RHTO_00128 Ribosome biogenesis regulatory protein, Rhodotorula toruloides

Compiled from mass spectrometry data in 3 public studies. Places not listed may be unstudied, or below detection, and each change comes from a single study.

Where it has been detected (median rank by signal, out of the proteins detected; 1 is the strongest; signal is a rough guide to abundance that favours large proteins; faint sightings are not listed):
- cultured cells	#1300 of 2800 (3 studies, 610 to 1600)

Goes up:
- 120 h stationary phase vs 48 h exponential phase, in Rhodotorula toruloides cells grown on xylose in batch bioreactors: 1.7× (n=3)
- 168 h late stationary phase vs 48 h exponential phase, in Rhodotorula toruloides cells grown on xylose in batch bioreactors: 1.7× (n=3)

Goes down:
- xylose vs glucose as carbon source, exponential phase, in Rhodotorula toruloides CCT 7815 cells grown in batch bioreactors in chemically defined mineral medium: 7.6× (n=2)